Chlamydomonas reinhardtii CHLRE_09g389393v5 (YchJ-like middle NTF2-like domain-containing protein)

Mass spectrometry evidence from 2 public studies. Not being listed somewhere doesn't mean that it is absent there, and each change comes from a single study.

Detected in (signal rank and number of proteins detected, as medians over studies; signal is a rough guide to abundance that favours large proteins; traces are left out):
cultured cells	no. 3600 of 11000 (1 study)

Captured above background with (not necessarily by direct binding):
uL5c-HA pull-down vs untagged control, both after 15 min at 40 °C [anti-HA pull-downs of plastid ribosomes (uL5c-HA) from Chlamydomonas reinhardtii CC-1690 cells vs anti-HA pull-downs from Chlamydomonas reinhardtii CC-1690 cells without HA-tagged protein]: quantified only in L5-HA 15 min heat (n=3)
uL5c-HA pull-down vs untagged control, both after 180 min at 40 °C [anti-HA pull-downs of plastid ribosomes (uL5c-HA) from Chlamydomonas reinhardtii CC-1690 cells vs anti-HA pull-downs from Chlamydomonas reinhardtii CC-1690 cells without HA-tagged protein]: quantified only in L5-HA 180 min heat (n=3)